Ubiquitin-like protein 4B (Ubl4b) in Mus musculus

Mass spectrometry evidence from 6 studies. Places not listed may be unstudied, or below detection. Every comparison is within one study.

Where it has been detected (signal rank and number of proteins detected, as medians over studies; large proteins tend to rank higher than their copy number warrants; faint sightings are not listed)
• sperm — #1200 of 3800 (2 studies, 1100 to 1300)
• testis — #2000 of 6000 (2 studies, 1800 to 2300)
• round spermatids — #2800 of 5200 (1 study)

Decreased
• testes of adult mice | Mov10l1 conditional knockout vs littermate control | quantified only in Control (n=5)